**TGGT1_246220 (LITAF domain-containing protein) in Toxoplasma gondii**

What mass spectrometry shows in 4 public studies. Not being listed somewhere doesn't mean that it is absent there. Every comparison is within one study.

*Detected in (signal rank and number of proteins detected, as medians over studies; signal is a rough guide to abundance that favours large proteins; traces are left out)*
  tachyzoites [rank 1100 of 4800 (2 studies, 1000 to 1200)]
  cultured cells [rank 1200 of 2600 (1 study)]

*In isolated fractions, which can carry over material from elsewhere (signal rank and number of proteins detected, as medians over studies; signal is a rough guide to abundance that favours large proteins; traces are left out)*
  tachyzoites, cytoskeleton [rank 290 of 980 (1 study)]